== Small polar metabolites in Veillonella parvula cells grown on lactate ==

Veillonella parvula is an anaerobic gut and oral bacterium that cannot use sugars and instead ferments lactate, mainly to propionate and acetate. Here cells of strain SKV38, which carries a chloramphenicol-marked insertion in its xanthine dehydrogenase gene, were grown anaerobically to mid-exponential phase in a rich yeast extract and casitone medium with added lactate. The cells were then washed and their polar metabolites profiled by HILIC LC-MS in positive mode.

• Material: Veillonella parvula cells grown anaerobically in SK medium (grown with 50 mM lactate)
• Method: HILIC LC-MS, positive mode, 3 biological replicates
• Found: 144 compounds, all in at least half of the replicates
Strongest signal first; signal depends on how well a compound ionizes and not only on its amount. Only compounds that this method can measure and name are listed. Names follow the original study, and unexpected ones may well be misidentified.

1. Betaine
2. Norharmane
3. Biotin
4. Thiamine
5. SPB 16:1;O2
6. Pantothenic acid
7. Choline
8. Glycerophosphocholine
9. Nicotinic acid
10. Hypoxanthine
11. Guanosine
12. Methionine
13. N6,N6,N6-Trimethyllysine
14. Ala-Ala
15. Hemin
16. N-Acetylarginine
17. N6-Methyladenosine
18. Cytosine
19. Glu-Ile
20. Tyr-Pro
21. Pterin
22. Biliverdin
23. Deoxyadenosine
24. Lys-Ile
25. Histidine
26. Valyl-proline
27. DG 36:2
28. Creatinine
29. LPE 18:1
30. Alanine
31. Carnitine
32. Aspartic acid
33. LPE 16:1
34. Methionine sulfoxide
35. Pipecolic acid
36. Cytidine
37. PE 34:2
38. N-Acetylglutamic acid
39. Ser-Trp
40. LPE 15:0
41. Putrescine
42. Alanyl-Glutamic acid
43. Seryl-isoleucine
44. Threonyl-Proline
45. Arginyl-proline
46. N-Acetylgalactosamine
47. Thr-Ile
48. Urocanic acid
49. His-Ile
50. Hydroxyproline
51. N1-Methyl-2-pyridone-5-carboxamide
52. Ile-Gln
53. Ser-Pro or Pro-Ser
54. Ser-Thr
55. SPB 16:0;O2
56. Val-Arg
57. Myristoleic acid
58. Oleoyl ethanolamide
59. 3-Hydroxynorvaline
60. Leu-Phe
61. Thr-Arg
62. Ala-Thr or Thr-Ala
63. PE 30:0
64. N6,N6-Dimethyllysine
65. Alanyl-isoleucine
66. Creatine
67. Alanyl-lysine
68. Ala-Arg
69. Ala-Met
70. Asparagine
71. Citrulline
72. Threonine
73. N-Acetylhistidine
74. Val-Gln
75. Glycyl-proline
76. Sphingosine 20:1;O2
77. Ectoine
78. Phenylalanyl-glutamic acid
79. Histidinol
80. His-Val
81. Tyr-Leu
82. 5-Methylcytosine
83. Agmatine
84. Leucyl-Tyrosine
85. His-Phe
86. Phe-Ile
87. Carnosine
88. Valyl-Asparagine
89. SPB 22:1;O2
90. N-Acetylhistamine
91. Ala-Phe
92. Tyrosyl-Valine
93. S-Methylcysteine S-oxide
94. Trp-Val
95. Val-His
96. Lys-Tyr
97. Homocitrulline
98. Phe-Gly
99. 5-Hydroxytryptophan
100. Trp-Gly
101. Ser-Arg
102. Methionyl-Valine
103. Lysyl-Glycine
104. Val-Ser
105. Proline betaine
106. Taurine
107. Ile-Met
108. 3-Methoxytyramine
109. Thr-Thr
110. Tyramine
111. 3-Methylhistidine
112. Serine
113. Val-Asp
114. Tryptamine
115. Thr-Tyr
116. Phe-Met
117. Phe-Tyr
118. Lys-Gln
119. Lys-Ser
120. Met-Lys or Lys-Met
121. Asparaginyl-arginine
122. N-Monomethylarginine
123. N-Acetylleucine
124. His-Pro
125. Serotonin
126. Threonyl-Tryptophan
127. CAR 18:0
128. N6-Methyllysine
129. N-Methylserotonin
130. Tyrosine
131. N6-Acetyllysine
132. DOPA
133. Nicotinuric acid
134. Phe-Thr
135. Lys-Pro
136. Ala-His
137. Deoxycytidine
138. Phe-Ser
139. Phe-Lys
140. Pro-Ala or Ala-Pro
141. Arg-Met
142. Lysine
143. Arginine
144. Tyr-Tyr

The most intense signals include compounds that yeast extract supplies in abundance: betaine, choline, biotin, thiamine, pantothenic acid and nicotinic acid. Some of them probably come from the medium rather than from synthesis by the bacterium. Many short peptides are detected, which fits growth on casein hydrolysate.